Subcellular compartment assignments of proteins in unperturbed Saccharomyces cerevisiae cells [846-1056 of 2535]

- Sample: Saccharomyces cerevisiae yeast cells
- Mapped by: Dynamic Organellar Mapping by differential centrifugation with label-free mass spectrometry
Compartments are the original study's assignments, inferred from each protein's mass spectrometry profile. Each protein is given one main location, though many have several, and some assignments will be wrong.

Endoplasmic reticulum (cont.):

| Gene | Accession | Name | Note |
| --- | --- | --- | --- |
| DPL1 | Q05567 | Sphingosine-1-phosphate lyase |  |
| DPM1 | P14020 | Dolichol-phosphate mannosyltransferase |  |
| DSL1 | P53847 | Protein transport protein DSL1 |  |
| ELO3 | P40319 | Fatty acid elongase 3 |  |
| EMA19 | Q12155 | Efficient mitochondria targeting-associated protein 19 |  |
| EMC1 | P25574 | ER membrane protein complex subunit 1 |  |
| EMC10 | Q12025 | Endoplasmic reticulum membrane protein complex subunit 10 |  |
| EMC2 | P47133 | ER membrane protein complex subunit 2 |  |
| EMC3 | P36039 | ER membrane protein complex subunit 3 |  |
| EMC4 | P53073 | ER membrane protein complex subunit 4 |  |
| EMC5 | P40540 | ER membrane protein complex subunit 5 |  |
| EOS1 | P53938 | N-glycosylation protein EOS1 |  |
| EPS1 | P40557 | ER-retained PMA1-suppressing protein 1 |  |
| ERG1 | P32476 | Squalene epoxidase ERG1 |  |
| ERG11 | P10614 | Lanosterol 14-alpha demethylase CYP51 |  |
| ERG24 | P32462 | Delta(14)-sterol reductase ERG24 |  |
| ERG26 | P53199 | Sterol-4-alpha-carboxylate 3-dehydrogenase ERG26, decarboxylating |  |
| ERG28 | P40030 | Ergosterol biosynthetic protein 28 |  |
| ERG29 | P40207 | Ergosterol biosynthesis protein 29 |  |
| ERG3 | P32353 | Delta(7)-sterol 5(6)-desaturase ERG3 |  |
| ERG4 | P25340 | Delta(24(24(1)))-sterol reductase ERG4 |  |
| ERG5 | P54781 | C-22 sterol desaturase ERG5 |  |
| ERG9 | P29704 | Squalene synthase ERG9 |  |
| ERJ5 | P43613 | ER-localized J domain-containing protein 5 |  |
| ERO1 | Q03103 | Endoplasmic oxidoreductin-1 |  |
| ERP3 | Q12403 | Protein ERP3 |  |
| ERP4 | Q12450 | Protein ERP4 |  |
| ERV2 | Q12284 | FAD-linked sulfhydryl oxidase ERV2 |  |
| EUG1 | P32474 | Protein disulfide-isomerase EUG1 |  |
| EXP1 | Q07541 | ER export of PMA1 protein 1 |  |
| FAR10 | Q06001 | Factor arrest protein 10 |  |
| FAR8 | Q05040 | Factor arrest protein 8 |  |
| FLC1 | Q08967 | Flavin carrier protein 1 |  |
| GAA1 | P39012 | GPI transamidase component GAA1 |  |
| GET1 | P53192 | Golgi to ER traffic protein 1 |  |
| GET2 | P40056 | Golgi to ER traffic protein 2 |  |
| GPI12 | P23797 | N-acetylglucosaminyl-phosphatidylinositol de-N-acetylase |  |
| GPI13 | Q07830 | GPI ethanolamine phosphate transferase 3 |  |
| GPI16 | P38875 | GPI transamidase component GPI16 |  |
| GPI17 | Q04080 | GPI transamidase component GPI17 |  |
| GPT2 | P36148 | Glycerol-3-phosphate O-acyltransferase 2 |  |
| GSF2 | Q04697 | Glucose-signaling factor 2 |  |
| GTB1 | Q04924 | Glucosidase 2 subunit beta |  |
| HLJ1 | P48353 | Protein HLJ1 |  |
| HMG1 | P12683 | 3-hydroxy-3-methylglutaryl-coenzyme A reductase 1 |  |
| HMG2 | P12684 | 3-hydroxy-3-methylglutaryl-coenzyme A reductase 2 |  |
| HMX1 | P32339 | Heme-binding protein HMX1 |  |
| HRD3 | Q05787 | ERAD-associated E3 ubiquitin-protein ligase component HRD3 |  |
| IFA38 | P38286 | Very-long-chain 3-oxoacyl-CoA reductase |  |
| INP54 | Q08227 | Phosphatidylinositol 4,5-bisphosphate 5-phosphatase INP54 |  |
| IRE1 | P32361 | Serine/threonine-protein kinase/endoribonuclease IRE1 |  |
| IST2 | P38250 | Increased sodium tolerance protein 2 | UniProt's location: cell membrane |
| JEM1 | P40358 | DnaJ-like chaperone JEM1 |  |
| KAR2 | P16474 | Endoplasmic reticulum chaperone BiP |  |
| KRE5 | P22023 | Killer toxin-resistance protein 5 |  |
| LAC1 | P28496 | Ceramide synthase LAC1 |  |
| LAG1 | P38703 | Ceramide synthase LAG1 |  |
| LAS21 | P40367 | GPI ethanolamine phosphate transferase 2 |  |
| LCB1 | P25045 | Serine palmitoyltransferase 1 |  |
| LCB2 | P40970 | Serine palmitoyltransferase 2 |  |
| LCB3 | P47013 | Dihydrosphingosine 1-phosphate phosphatase LCB3 |  |
| LHS1 | P36016 | Heat shock protein 70 homolog LHS1 |  |
| LIP1 | Q03579 | Ceramide synthase subunit LIP1 |  |
| LNP1 | P38878 | Endoplasmic reticulum junction formation protein lunapark |  |
| LOA1 | Q06508 | Lysophosphatidic acid:oleoyl-CoA acyltransferase 1 |  |
| LRO1 | P40345 | Phospholipid:diacylglycerol acyltransferase |  |
| MCD4 | P36051 | GPI ethanolamine phosphate transferase 1 |  |
| MMM1 | P41800 | Maintenance of mitochondrial morphology protein 1 |  |
| MNL1 | P38888 | ER degradation-enhancing alpha-mannosidase-like protein 1 |  |
| MNL2 | Q12205 | Putative endoplasmic reticulum mannosidase MNL2 |  |
| MNS1 | P32906 | Endoplasmic reticulum mannosyl-oligosaccharide 1,2-alpha-mannosidase |  |
| MPD1 | Q12404 | Protein disulfide-isomerase MPD1 |  |
| MPD2 | Q99316 | Protein disulfide isomerase MPD2 |  |
| MSC1 | Q03104 | Meiotic sister chromatid recombination protein 1 |  |
| MSC2 | Q03455 | Probable zinc transporter MSC2 |  |
| MSC7 | P38694 | Putative aldehyde dehydrogenase-like protein YHR039C |  |
| NCP1 | P16603 | NADPH--cytochrome P450 reductase |  |
| NNF2 | P53253 | Protein NNF2 |  |
| NSG2 | P53898 | Protein NSG2 |  |
| NTE1 | Q04958 | Lysophospholipase NTE1 |  |
| NUS1 | Q12063 | Dehydrodolichyl diphosphate synthase complex subunit NUS1 |  |
| NVJ2 | Q06833 | Nucleus-vacuole junction protein 2 |  |
| OLE1 | P21147 | Acyl-CoA desaturase 1 |  |
| OPI3 | P05375 | Phosphatidyl-N-methylethanolamine N-methyltransferase |  |
| ORM2 | Q06144 | Protein ORM2 |  |
| OSH6 | Q02201 | Oxysterol-binding protein homolog 6 |  |
| OST1 | P41543 | Dolichyl-diphosphooligosaccharide--protein glycosyltransferase subunit 1 |  |
| OST3 | P48439 | Dolichyl-diphosphooligosaccharide--protein glycosyltransferase subunit 3 |  |
| OST6 | Q03723 | Dolichyl-diphosphooligosaccharide--protein glycosyltransferase subunit OST6 |  |
| OSW7 | P43611 | Outer spore wall protein 7 |  |
| PBN1 | P25580 | Protein PBN1 |  |
| PBR1 | P53878 | Uncharacterized oxidoreductase YNL181W |  |
| PDI1 | P17967 | Protein disulfide-isomerase |  |
| PEX30 | Q06169 | Peroxisomal membrane protein PEX30 | UniProt's location: peroxisome |
| PGA2 | P53903 | Processing of GAS1 and ALP protein 2 |  |
| PGA3 | Q12746 | Plasma membrane-associated coenzyme Q6 reductase PGA3 |  |
| PHO86 | P46956 | Inorganic phosphate transporter PHO86 |  |
| PHO88 | P38264 | SRP-independent targeting protein 3 |  |
| PIS1 | P06197 | CDP-diacylglycerol--inositol 3-phosphatidyltransferase |  |
| PMT1 | P33775 | Dolichyl-phosphate-mannose--protein mannosyltransferase 1 |  |
| PMT2 | P31382 | Dolichyl-phosphate-mannose--protein mannosyltransferase 2 |  |
| PMT3 | P47190 | Dolichyl-phosphate-mannose--protein mannosyltransferase 3 |  |
| PMT4 | P46971 | Dolichyl-phosphate-mannose--protein mannosyltransferase 4 |  |
| PMT6 | P42934 | Dolichyl-phosphate-mannose--protein mannosyltransferase 6 |  |
| RER2 | P35196 | Dehydrodolichyl diphosphate synthase complex subunit RER2 |  |
| RFT1 | P38206 | Man(5)GlcNAc(2)-PP-dolichol translocation protein RFT1 |  |
| ROT2 | P38138 | Glucosidase 2 subunit alpha |  |
| RTN1 | Q04947 | Reticulon-like protein 1 |  |
| SAC1 | P32368 | Phosphatidylinositol-3-phosphatase SAC1 |  |
| SBH2 | P52871 | Protein transport protein SBH2 |  |
| SCJ1 | P25303 | DnaJ-related protein SCJ1 |  |
| SCS2 | P40075 | Vesicle-associated membrane protein-associated protein SCS2 |  |
| SCS7 | Q03529 | Ceramide very long chain fatty acid hydroxylase SCS7 |  |
| SCT1 | P32784 | Glycerol-3-phosphate O-acyltransferase 1 |  |
| SEC12 | P11655 | Guanine nucleotide-exchange factor SEC12 |  |
| SEC20 | P28791 | Protein transport protein SEC20 |  |
| SEC39 | Q12745 | Protein transport protein SEC39 |  |
| SEC61 | P32915 | Protein transport protein SEC61 |  |
| SEC62 | P21825 | Translocation protein SEC62 |  |
| SEC63 | P14906 | Protein translocation protein SEC63 |  |
| SEC66 | P33754 | Translocation protein SEC66 |  |
| SEC72 | P39742 | Translocation protein SEC72 | UniProt's location: cytoplasm |
| SED4 | P25365 | Putative guanine nucleotide-exchange factor SED4 |  |
| SEY1 | Q99287 | Protein SEY1 |  |
| SHE10 | P53075 | Outer spore wall assembly protein SHE10 | UniProt's location: mitochondrion |
| SHR3 | Q02774 | Secretory component protein SHR3 |  |
| SIL1 | Q08199 | Nucleotide exchange factor SIL1 |  |
| SLC1 | P33333 | 1-acyl-sn-glycerol-3-phosphate acyltransferase | UniProt's location: lipid droplet |
| SLP1 | Q12232 | Uncharacterized protein SLP1 |  |
| SNL1 | P40548 | HSP70 co-chaperone SNL1 |  |
| SPC2 | Q04969 | Signal peptidase complex subunit 2 |  |
| SPC3 | Q12133 | Signal peptidase complex subunit 3 |  |
| SPF1 | P39986 | Endoplasmic reticulum transmembrane helix translocase |  |
| SRP101 | P32916 | Signal recognition particle receptor subunit alpha homolog |  |
| SRP102 | P36057 | Signal recognition particle receptor subunit beta |  |
| SSH1 | P38353 | Sec sixty-one protein homolog |  |
| SSM4 | P40318 | ERAD-associated E3 ubiquitin-protein ligase DOA10 |  |
| SSS1 | P35179 | Protein transport protein SSS1 |  |
| STE24 | P47154 | CAAX prenyl protease 1 |  |
| STT3 | P39007 | Dolichyl-diphosphooligosaccharide--protein glycosyltransferase subunit STT3 |  |
| SUR2 | P38992 | Sphingolipid C4-hydroxylase SUR2 |  |
| SWP1 | Q02795 | Dolichyl-diphosphooligosaccharide--protein glycosyltransferase subunit SWP1 |  |
| TCB1 | Q12466 | Tricalbin-1 |  |
| TCB2 | P48231 | Tricalbin-2 |  |
| TCB3 | Q03640 | Tricalbin-3 |  |
| TED1 | P40533 | Protein TED1 |  |
| TIP20 | P33891 | Protein transport protein TIP20 |  |
| TSC13 | Q99190 | Very-long-chain enoyl-CoA reductase |  |
| TYW1 | Q08960 | S-adenosyl-L-methionine-dependent tRNA 4-demethylwyosine synthase |  |
| UBC6 | P33296 | Ubiquitin-conjugating enzyme E2 6 |  |
| UBP1 | P25037 | Ubiquitin carboxyl-terminal hydrolase 1 |  |
| UBX2 | Q04228 | UBX domain-containing protein 2 |  |
| UBX7 | P38349 | UBX domain-containing protein 7 |  |
| UFE1 | P41834 | Syntaxin UFE1 |  |
| USA1 | Q03714 | U1 SNP1-associating protein 1 |  |
| USE1 | P53146 | Protein transport protein USE1 |  |
| VOA1 | P53262 | V0 assembly protein 1 |  |
| VPH2 | P32341 | Vacuolar ATPase assembly integral membrane protein VPH2 |  |
| WBP1 | P33767 | Dolichyl-diphosphooligosaccharide--protein glycosyltransferase subunit WBP1 |  |
| YBR096W | P38256 | Probable thioesterase YBR096W |  |
| YBR126W-A | Q8TGU7 | Uncharacterized protein YBR126W-A |  |
| YDR476C | Q03362 | Uncharacterized protein YDR476C |  |
| YEL043W | P32618 | Uncharacterized protein YEL043W |  |
| YET1 | P35723 | Endoplasmic reticulum transmembrane protein 1 |  |
| YET3 | Q07451 | Endoplasmic reticulum transmembrane protein 3 |  |
| YGL140C | P53120 | Uncharacterized membrane protein YGL140C |  |
| YHR045W | P38775 | Putative uncharacterized protein YHR045W |  |
| YIM1 | P28625 | Protein YIM1 | UniProt's location: lipid droplet and mitochondrion |
| YNR021W | P53723 | UPF0674 endoplasmic reticulum membrane protein YNR021W |  |
| YOP1 | Q12402 | Protein YOP1 |  |
| YOS9 | Q99220 | Protein OS-9 homolog |  |
| YPR063C | Q12160 | Uncharacterized protein YPR063C |  |
| YPR114W | Q06107 | Uncharacterized TLC domain-containing protein YPR114W |  |

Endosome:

| Gene | Protein id | Protein name | Note |
| --- | --- | --- | --- |
| ATG20 | Q07528 | Autophagy-related protein 20 |  |
| ATG21 | Q02887 | Autophagy-related protein 21 |  |
| BRO1 | P48582 | Vacuolar-sorting protein BRO1 |  |
| COS6 | P53344 | Protein COS6 |  |
| DID2 | P69771 | Vacuolar protein-sorting-associated protein 46 |  |
| DID4 | P36108 | DOA4-independent degradation protein 4 |  |
| EAR1 | Q03212 | Protein EAR1 |  |
| ENT3 | P47160 | Epsin-3 | UniProt's location: cytoplasm and Golgi |
| HSE1 | P38753 | Class E vacuolar protein-sorting machinery protein HSE1 |  |
| HSV2 | P50079 | SVP1-like protein 2 |  |
| IST1 | P53843 | Vacuolar protein sorting-associated protein IST1 |  |
| MON2 | P48563 | Protein MON2 | UniProt's location: Golgi |
| MVP1 | P40959 | Sorting nexin MVP1 |  |
| PEP12 | P32854 | Syntaxin PEP12 |  |
| PEP3 | P27801 | Vacuolar membrane protein PEP3 |  |
| PEP5 | P12868 | E3 ubiquitin-protein ligase PEP5 |  |
| PEP8 | P40335 | Carboxypeptidase Y-deficient protein 8 |  |
| SNF7 | P39929 | Vacuolar-sorting protein SNF7 |  |
| SNX3 | Q08826 | Sorting nexin-3 |  |
| SNX4 | P47057 | Sorting nexin-4 |  |
| VPS13 | Q07878 | Intermembrane lipid transfer protein VPS13 |  |
| VPS15 | P22219 | Serine/threonine-protein kinase VPS15 |  |
| VPS16 | Q03308 | Vacuolar protein sorting-associated protein 16 |  |
| VPS17 | P32913 | Vacuolar protein sorting-associated protein 17 | UniProt's location: endomembrane system |
| VPS21 | P36017 | Vacuolar protein sorting-associated protein 21 |  |
| VPS24 | P36095 | Vacuolar protein-sorting-associated protein 24 |  |
| VPS27 | P40343 | Vacuolar protein sorting-associated protein 27 |  |
| VPS3 | P23643 | Vacuolar protein sorting-associated protein 3 | UniProt's location: cytoplasm |
| VPS30 | Q02948 | Vacuolar protein sorting-associated protein 30 |  |
| VPS33 | P20795 | Vacuolar protein sorting-associated protein 33 |  |
| VPS34 | P22543 | Phosphatidylinositol 3-kinase VPS34 |  |
| VPS35 | P34110 | Vacuolar protein sorting-associated protein 35 |  |
| VPS38 | Q05919 | Vacuolar protein sorting-associated protein 38 |  |
| VPS4 | P52917 | Vacuolar protein sorting-associated protein 4 |  |
| VPS5 | Q92331 | Vacuolar protein sorting-associated protein 5 |  |
| VPS8 | P39702 | Vacuolar protein sorting-associated protein 8 | UniProt's location: Golgi |
| VTA1 | Q06263 | Vacuolar protein sorting-associated protein VTA1 |  |
| VTH2 | P40890 | VPS10 homolog 2 | UniProt's location: Golgi |